**Mus musculus Taok1, Serine/threonine-protein kinase TAO1**

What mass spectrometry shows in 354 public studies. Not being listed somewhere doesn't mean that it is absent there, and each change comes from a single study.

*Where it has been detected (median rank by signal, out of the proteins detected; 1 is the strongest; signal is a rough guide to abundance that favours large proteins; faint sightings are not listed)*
- cornea [#130 of 880 (1 study)]
- thalamus [#950 of 8800 (1 study)]
- B16-F10 cells [#930 of 7400 (1 study)]
- reticulocytes [#640 of 2500 (1 study)]
- hippocampal CA pyramidal cell layer [#950 of 3800 (1 study)]
- dentate gyrus granule cell layer [#950 of 3700 (1 study)]
- MH22a cells [#1400 of 6300 (1 study)]
- prefrontal cortex [#1500 of 5600 (4 studies, 880 to 1800)]
- lung fibroblasts [#1700 of 7100 (1 study)]
- spinal cord stem cell cultures [#1400 of 4900 (1 study)]
- B16 cells [#1500 of 5600 (1 study)]
- cortical neurons (Mus musculus with West Nile virus) [#1500 of 4800 (1 study)]
- cultured hippocampal neurons [#1400 of 4400 (1 study)]
- nucleus pulposus [#1400 of 4300 (1 study)]
- glomeruli [#2200 of 9700 (1 study)]
- tenocytes [#1800 of 6200 (1 study)]
- hippocampal neurons [#2000 of 7300 (2 studies, 1800 to 2100)]
- forebrain [#2000 of 7600 (1 study)]
- Hepa 1-6 cells [#2100 of 7800 (1 study)]
- lung adenocarcinoma cells [#1800 of 5500 (1 study)]
- KP-1 cells [#1500 of 3600 (1 study)]
- bone marrow-derived macrophages [#1900 of 6300 (5 studies, 1300 to 4100)]
- hippocampus [#1800 of 4800 (31 studies, middle half 1400 to 2400)]
- C2C12 cells [#2000 of 6100 (2 studies, 1700 to 2200)]
- podocytes [#1900 of 5500 (2 studies, 1700 to 2100)]
- striatum [#1900 of 5700 (7 studies, 1000 to 2800)]
- cortical neurons [#1900 of 5200 (8 studies, middle half 1400 to 3300)]
- embryo head [#2200 of 7400 (1 study)]
- cerebral cortex [#1800 of 5000 (13 studies, middle half 1500 to 2500)]
- spermatocytes [#2200 of 7000 (1 study)]
- primary neurons [#2600 of 9200 (1 study)]
- brain [#2000 of 5700 (36 studies, middle half 1500 to 2900)]
- fibroblasts [#2400 of 7900 (1 study)]
- KPK cells [#1700 of 3700 (1 study)]
- spinal cord neural stem cells [#2000 of 5400 (1 study)]
- glomerular endothelial cells [#1800 of 4000 (1 study)]
- diaphragm [#2200 of 6100 (1 study)]
- cortex [#1900 of 4200 (1 study)]
- mesangial cells [#1700 of 3500 (1 study)]
- hepatoma cells [#2700 of 8600 (1 study)]
- cortical astrocytes [#2400 of 6500 (1 study)]
- ML-1 cells [#2400 of 7000 (1 study)]
- muscle stem cells [#2300 of 5900 (2 studies, 1500 to 3000)]
- E0771 cells [#2300 of 6000 (1 study)]
- visceral adipose tissue [#2400 of 6300 (2 studies, 1000 to 3800)]
- neocortex [#2200 of 5100 (1 study)]
- frontal cortex [#2300 of 5400 (2 studies, 1900 to 2700)]
- mini-oocytes [#2400 of 6000 (1 study)]
- brainstem [#2200 of 5000 (2 studies)]
- subcutaneous adipose tissue [#2600 of 6200 (2 studies, 1200 to 3900)]
- embryonic fibroblasts [#2600 of 6400 (17 studies, middle half 2100 to 3200)]
- nucleus accumbens [#2400 of 5400 (1 study)]
- glomerulus [#2600 of 6100 (3 studies, 2300 to 3800)]
- pluripotent stem cells [#2700 of 7000 (1 study)]
- testis [#2800 of 7200 (5 studies, 2400 to 6400)]
- neural stem cells [#2100 of 4000 (3 studies, 210 to 3000)]
- gonadal white adipocytes [#2900 of 7600 (1 study)]
- LM3 cells [#2600 of 5800 (1 study)]
- pericytes [#2500 of 5000 (1 study)]
- blood progenitor cells [#3200 of 8300 (1 study)]
- hypothalamus [#2800 of 6000 (3 studies, 1800 to 4100)]
- brown adipose tissue [#2800 of 6300 (2 studies, 1700 to 3900)]
- heart left ventricle [#2600 of 5000 (3 studies, 2400 to 2600)]
- ovary [#3000 of 6900 (2 studies, 2900 to 3100)]
- bEnd.3 cells [#2700 of 5300 (2 studies, 2400 to 3000)]
- cortico-hippocampal neurons [#2300 of 3800 (1 study)]
- astrocytes [#3000 of 6800 (2 studies, 2900 to 3200)]
- kidney glomerulus [#3500 of 8800 (1 study)]
- cancer-associated fibroblasts [#2700 of 5500 (1 study)]
- heart [#2300 of 4000 (8 studies, middle half 1800 to 2900)]
- anterior presomitic mesoderm [#3200 of 7500 (1 study)]
- forebrain excitatory neurons [#2500 of 4700 (1 study)]
- mixed forebrain culture [#2200 of 3300 (1 study)]
- cortical cultures [#2400 of 4200 (1 study)]
- retina [#3100 of 6700 (4 studies, 1400 to 4000)]
- sciatic nerve [#2800 of 5500 (4 studies, 1300 to 3500)]
- gastruloids [#2700 of 5000 (1 study)]
- bone marrow inflammatory monocytes [#3100 of 6700 (1 study)]
- lung tumor [#2500 of 4400 (1 study)]
- NIH-3T3 cells [#3000 of 6200 (4 studies, 2200 to 3700)]
- quadriceps muscle [#2100 of 3100 (1 study)]
- corpus callosum [#2800 of 5100 (2 studies, 2500 to 3000)]
- cortical cultures (Mus musculus with Human alphaherpesvirus 1) [#2500 of 4100 (1 study)]
- liver endothelial cells [#2500 of 4100 (1 study)]
- somites [#3400 of 7500 (1 study)]
- LLC cells [#2900 of 5500 (1 study)]
- dentate gyrus [#2400 of 3800 (2 studies, 2000 to 2800)]
- midbrain [#2800 of 5100 (1 study)]
- posterior presomitic mesoderm [#3400 of 7400 (1 study)]
- mIMCD-3 cells [#2800 of 5100 (2 studies, 2700 to 3000)]
- neuroblastoma tumor [#3600 of 8200 (2 studies, 3000 to 4200)]
- spleen [#3600 of 8100 (7 studies, 1800 to 5500)]
- full-grown oocytes [#2600 of 4200 (1 study)]
- aorta [#2800 of 4800 (1 study)]
- right ventricle [#2900 of 5100 (1 study)]
- C2C12 myotubes [#2500 of 3800 (3 studies, 2300 to 3100)]
- pancreatic cancer cells [#3500 of 7100 (1 study)]
- GT1-7 cells [#2700 of 4200 (1 study)]
- dorsal root ganglion [#3700 of 7900 (3 studies, 2300 to 4200)]
- kidney [#3300 of 6400 (6 studies, 2000 to 5200)]
- left ventricle [#2900 of 4900 (1 study)]
- embryo [#3200 of 5700 (1 study)]
- round spermatids [#3300 of 6100 (2 studies)]
- NSC-34 cells [#3400 of 6300 (1 study)]
- BV-2 cells [#3600 of 7100 (2 studies, 2000 to 5200)]
- hematopoietic progenitor cells [#3500 of 6600 (1 study)]
- iKras PDAC cells [#3100 of 5100 (1 study)]
- blastocyst [#3100 of 5200 (2 studies)]
- calvarial osteoblasts [#3000 of 4800 (1 study)]
- epididymal white adipose tissue [#3200 of 5500 (2 studies, 2500 to 3800)]
- lung [#3400 of 6300 (13 studies, middle half 2500 to 3900)]
- N9 microglia [#3500 of 6300 (1 study)]
- gonadal adipose tissue [#3500 of 6400 (1 study)]
- spermatogonia [#3700 of 7300 (1 study)]
- colon epithelial cells [#3800 of 7700 (1 study)]
- thoracic aorta [#3900 of 7900 (1 study)]
- macrophages [#3300 of 5500 (2 studies, 2800 to 3700)]
- activated CD4+ T cells [#3100 of 4800 (1 study)]
- liver [#3400 of 6000 (30 studies, middle half 2500 to 4200)]
- immortalized bone marrow-derived macrophages [#3000 of 4400 (1 study)]
- embryonic cerebral cortex [#3500 of 6200 (2 studies, 3000 to 4000)]
- CGR8 cells [#3500 of 6000 (1 study)]
- spinal cord macrophages [#4100 of 8400 (1 study)]
- liver sinusoidal endothelial cells [#3600 of 6500 (1 study)]
- Th2 cells [#3800 of 7200 (2 studies, 3700 to 4000)]
- cytotoxic T cells [#3700 of 6800 (2 studies, 3600 to 3800)]
- right atrium [#3400 of 5500 (2 studies, 3300 to 3400)]
- hepatocytes [#4000 of 7700 (2 studies, 3200 to 4800)]
- subcutaneous white adipose tissue [#3500 of 5900 (2 studies, 3100 to 3900)]
- head [#3500 of 5800 (1 study)]
- left atrium [#3400 of 5300 (2 studies)]
- colon [#4200 of 8200 (4 studies, 2000 to 5200)]
- embryonic stem cells [#3600 of 6100 (13 studies, middle half 2800 to 3900)]
- adipose tissue [#3700 of 6500 (1 study)]
- MEF cells [#3300 of 5100 (1 study)]
- cultured microglia [#4000 of 7000 (1 study)]
- preosteoclasts [#3500 of 5600 (1 study)]
- primary myoblasts [#3700 of 6000 (1 study)]
- cerebellum [#3900 of 6600 (5 studies, 2200 to 4300)]
- BMA3.1A7 cells [#3600 of 5500 (1 study)]
- Ba/F3 cells [#3400 of 4900 (1 study)]
- paw skin [#4100 of 6900 (2 studies, 3100 to 5100)]
- cardiac outflow tract [#3900 of 6200 (1 study)]
- skeletal muscle [#3800 of 6100 (2 studies, 2200 to 5500)]
- microglia [#4200 of 7000 (5 studies, 2200 to 5300)]
- Neuro-2a cells [#4300 of 7200 (2 studies, 4000 to 4500)]
- MutuDC cells [#4100 of 6400 (1 study)]
- small cell lung cancer cells [#3900 of 5700 (1 study)]
- brain endothelial cells [#4100 of 6400 (2 studies, 3700 to 4600)]
- peritoneal macrophages [#4300 of 6800 (1 study)]
- pancreas [#4600 of 7400 (2 studies, 4100 to 5100)]
- large intestine [#4600 of 7300 (1 study)]
- J774A.1 cells [#4200 of 5900 (1 study)]
- T cells [#4700 of 7400 (1 study)]
- MIN6 cells [#5000 of 8300 (1 study)]
- small intestine [#4700 of 6900 (1 study)]
- IMG microglial cells [#5000 of 7700 (2 studies)]
- B cells [#4700 of 7000 (2 studies, 4400 to 5100)]
- mammary xenograft tumor (Homo sapiens with Mus musculus) [#5200 of 8100 (1 study)]
- stomach [#5100 of 7700 (2 studies, 4500 to 5700)]

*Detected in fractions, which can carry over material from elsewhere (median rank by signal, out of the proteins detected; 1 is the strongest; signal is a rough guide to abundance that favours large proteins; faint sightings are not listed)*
- dermal microvascular endothelial cells, extracellular vesicles [#380 of 3300 (1 study)]
- lung, extracellular vesicles [#350 of 2600 (1 study)]
- cerebral cortex, synaptoneurosomes [#820 of 8600 (1 study)]
- spinal cord, insoluble fraction [#620 of 3800 (1 study)]
- liver, extracellular matrix [#560 of 2800 (1 study)]
- brain endothelial cells, extracellular vesicles [#940 of 4900 (1 study)]
- hippocampus, synaptosomes [#1000 of 4800 (1 study)]
- brain, membranes [#980 of 4300 (2 studies, 930 to 1000)]
- primary myoblasts, cytoplasm [#960 of 3800 (1 study)]
- cerebral cortex, synaptosomes [#1300 of 4800 (1 study)]
- bone marrow, cytoplasm [#1700 of 8000 (1 study)]
- C2C12 cells, cytoplasm [#1600 of 6900 (1 study)]
- heart left ventricle, soluble fraction [#1600 of 5500 (1 study)]
- bone marrow, membranes [#2400 of 8900 (1 study)]

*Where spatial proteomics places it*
- plasma membrane (UniProt gives cytoplasm) [E14TG2a cells]

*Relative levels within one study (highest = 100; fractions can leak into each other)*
- brain 100, liver 43, kidney 41
- brain 100, liver 53, kidney 44
- brain 100, lung 65, gonadal adipose tissue 61, subcutaneous white adipose tissue 49, down to small intestine 31
- fractions of 4T1 cells: small extracellular vesicles 100, large extracellular vesicles 44, blebbisomes 37, motile vesicles 36, down to 2800 g pellet 15

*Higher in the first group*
- Fa2h knockout vs wild type, at 13 months of age [myelin purified from brains of mice]: 1.4-fold (n=3)
- 4F mini-oocytes (day 21) vs in vivo fully grown oocytes [oocyte-like cells (mini-oocytes) induced in culture from mouse embryonic stem cells vs fully grown oocytes collected from ovaries of mice]: 1.6-fold (n=3)
- postnatal day 5 vs day 2 [oocytes isolated from mouse ovaries]: 1.8-fold (n=6)
- NHWD870 (4 mg/kg, 3 weeks) vs untreated [testis of six-week-old male C57 mice]: 1.3-fold (n=3)

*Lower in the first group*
- Myc knockout vs control [splenic follicular B cells from mice, sorted and activated in culture with anti-IgM and IL-4 for 24 h]: 2.1-fold (n=3)
- DSS colitis day 80 vs healthy [decellularized extracellular matrix of colon from mice]: 3.3-fold (n=5)
- CYLD-deficient vs wild-type, day 3 of reprogramming [mouse embryonic fibroblasts and early iPSC colonies during reprogramming with Yamanaka factors]: 1.6-fold (n=3)
- day 21 vs day 7 of osteogenic differentiation [matrix vesicles isolated from extracellular matrix of MC3T3-E1 mouse osteoblast cultures]: 1.5-fold (n=3)
- osmotic stress (sucrose 450 mosm/L, 24 h) vs control medium, both mock transfected [mouse embryonic fibroblast (MEF) cells]: 1.7-fold (n=5)
- APP NL-G-F knock-in vs wild type, 12 months old [CD11b-positive microglia isolated from cerebrum of mice]: 1.7-fold (n=3)
- anoxia vs normoxia, both in stiff collagen matrix [NIH 3T3 mouse fibroblasts embedded in 3D collagen type I matrices]: 2.5-fold (n=3)

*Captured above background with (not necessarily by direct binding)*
- doxycycline-induced V2 complementation vs no doxycycline [BiCAP GFP-trap pull-downs of FAM134B1-Venus fragment complexes from C2C12 myotubes]: 4-fold (n=4)
- FAM134B1/FAM134B2 complex pull-down vs uninduced control [BiCAP GFP-trap pull-downs of FAM134B1-Venus fragment complexes from C2C12 myotubes]: 3.8-fold (n=4)
- flow-sorted mitotic chromosomes vs mitotic lysate pellet [mitotic lysate pellet of metaphase-arrested mouse E14Tg2a embryonic stem cells]: 6.3-fold (n=3)
- GST-Zfp697 pull-down vs GST alone [GST pull-downs from nuclear extracts of livers of adult male C57BL/6N mice]: quantified only in GST-Zfp697 (n=3)
- Biotin-pd7SK pull-down vs scrambled Biotin-scr control [streptavidin pull-downs with biotinylated RNA oligonucleotides from lysate of mouse NSC-34 cells]: 2.4-fold (n=3)
- poly(A:U) vs poly(U) [nucleic acid affinity pull-downs from lysates of mouse RAW 264.7 macrophages]: quantified only in poly(A:U) (n=4)

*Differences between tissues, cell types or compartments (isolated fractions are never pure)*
- MoVes vs small EVs [extracellular vesicles from mouse 4T1 breast cancer cells]: 2.3-fold lower (n=3)
- kidney vs brain [Mus musculus]: 2.5-fold lower (n=2)
- kidney vs brain [Mus musculus]: 2.3-fold lower (n=2)
- liver vs brain [Mus musculus]: 2.3-fold lower (n=2)
- liver vs brain [Mus musculus]: 1.9-fold lower (n=2)
- lung vs liver, ZT7 [Mus musculus nuclear extract]: 1.5-fold higher (n=3)
- lung vs liver, ZT10 [Mus musculus nuclear extract]: 2.2-fold higher (n=3)
- TIS vs parental cell lysate [Mus musculus T-cell blasts]: 11-fold higher (n=3)
- exosomes vs parental cell lysate [Mus musculus T-cell blasts]: 5.7-fold higher (n=3)
- TIS vs parental cell lysate [Mus musculus T-cell blasts]: 6.3-fold higher (n=3)
- exosomes vs parental cell lysate [Mus musculus T-cell blasts]: 7.5-fold higher (n=3)

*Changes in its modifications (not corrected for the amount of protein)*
- S421 phosphorylation (Q5F2E8): enalapril and metoprolol vs saline, in sham-operated mice [left ventricle tissue of adult mice]: 2.3-fold higher (n=6)
- S421 phosphorylation (Q5F2E8): Fgfr2 lacking exon 18 overexpression vs GFP [mouse NMuMG mammary epithelial cells stably expressing the indicated construct]: 1.7-fold higher (n=4)
- S445 phosphorylation (Q5F2E8): BVD-523 vs no inhibitor, wild-type Erk1, day 3 [mouse NIH3T3 cell clones stably expressing human Erk1]: 3.4-fold lower (n=3)
- S445 phosphorylation (Q5F2E8): BVD-523 vs no inhibitor, Erk1 R84S, day 3 [mouse NIH3T3 cell clones stably expressing human Erk1]: 5.7-fold lower (n=3)
- S9 phosphorylation (Q5F2E8): dexamethasone vs untreated, both insulin-stimulated [mouse 3T3-L1 adipocytes differentiated in culture]: 1.7-fold lower (n=4)
- S9 phosphorylation (Q5F2E8): 32 °C vs 37 °C, both in 350 mOsm/l medium [quiescent primary lung fibroblasts from mice, grown to confluence in culture]: 1.4-fold lower (n=2)
- S965 phosphorylation (Q5F2E8): dexamethasone vs untreated, both unstimulated [mouse 3T3-L1 adipocytes differentiated in culture]: 1.7-fold lower (n=4)
- S965 phosphorylation (Q5F2E8): high KCl (56 mM, 5 min) vs low KCl (5.6 mM, 5 min) [cultured hippocampal neurons from mouse embryos (DIV21)]: 1.5-fold lower (n=4)
- S965 phosphorylation (Q5F2E8): TrkC D240A;D242A knock-in vs wild type [hippocampus of 4-week-old mice]: 1.3-fold higher (n=4)
- T576 phosphorylation (Q5F2E8): high KCl (56 mM, 5 min) vs low KCl (5.6 mM, 5 min) [cultured hippocampal neurons from mouse embryos (DIV21)]: 2.3-fold lower (n=4)
- T576 phosphorylation (Q5F2E8): pilocarpine-induced status epilepticus vs mock treatment, both 24 h after, diazepam given to both [hippocampus of adult male C57BL/6N mice]: 1.5-fold lower (n=4)
- Y610 phosphotyrosine (Q5F2E8): Fgfr2 lacking exon 18 vs full-length Fgfr2 [mouse NMuMG mammary epithelial cells stably expressing the indicated construct]: 1.8-fold higher (n=3)